Title: Small molecules identified in blackberry (Rubus fruticosus) fruit by positive-mode LC-MS/MS

Whole blackberries were extracted with ethanol and analysed by reversed-phase LC-MS/MS in positive ion mode. Compounds were named by matching fragment spectra to reference libraries, so the list is a small, library-dependent subset of the fruit's chemistry.

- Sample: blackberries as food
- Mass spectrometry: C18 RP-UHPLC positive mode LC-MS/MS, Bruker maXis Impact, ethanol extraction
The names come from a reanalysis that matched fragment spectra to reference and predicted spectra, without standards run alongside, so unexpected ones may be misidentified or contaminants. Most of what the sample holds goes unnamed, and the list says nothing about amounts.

- Ellagic acid
- Euscaphic acid
- Phenylalanine
- Tryptophan
- Tyrosine

Ellagic acid comes from the ellagitannins that are characteristic of Rubus berries. Euscaphic acid is a triterpenoid that has been reported from Rubus species.